alveolin domain containing intermediate filament IMC6 (TGGT1_220270), Toxoplasma gondii

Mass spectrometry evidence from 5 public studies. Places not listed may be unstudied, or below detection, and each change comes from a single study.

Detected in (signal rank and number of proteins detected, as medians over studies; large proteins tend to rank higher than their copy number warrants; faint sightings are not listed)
tachyzoites  rank 310 of 4400 (3 studies, 310 to 620)
cultured cells  rank 410 of 2600 (1 study)

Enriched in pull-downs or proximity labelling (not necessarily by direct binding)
streptavidin pull-downs of biotinylated proteins from Toxoplasma gondii RH tachyzoites | TgTEP-TurboID vs wild type, 30 min biotin | 170× (n=3)